== Danio rerio lrrc15 (Leucine rich repeat containing 15) ==

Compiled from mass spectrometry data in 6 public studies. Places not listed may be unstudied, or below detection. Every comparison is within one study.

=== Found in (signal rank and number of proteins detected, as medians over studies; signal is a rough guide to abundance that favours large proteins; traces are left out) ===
atrium | no. 670 of 5300 (1 study)
PAC2 cells | no. 950 of 6400 (1 study)
ventricle | no. 1000 of 5000 (1 study)
heart | no. 680 of 1200 (1 study)
larval trunk | no. 2600 of 5700 (1 study)
liver | no. 3500 of 5200 (1 study)

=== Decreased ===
day 14 (stationary phase) vs day 8 (exponential phase) — zebrafish PAC2 embryonic cell line cultured cells — 1.8x (n=4)
day 28 (late stationary phase) vs day 4 (early exponential phase) — zebrafish PAC2 embryonic cell line cultured cells — 1.9x (n=3)
day 18 (early stationary phase) vs day 7 (mid-exponential phase) — zebrafish PAC2 embryonic cell line cultured cells — 2.3x (n=3)

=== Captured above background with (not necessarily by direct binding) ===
fully decellularized vs native whole ventricles — ventricles of adult zebrafish hearts — quantified only in fully decellularized (n=3)
half-decellularized vs native whole ventricles — ventricles of adult zebrafish hearts — quantified only in half decellularized (n=3)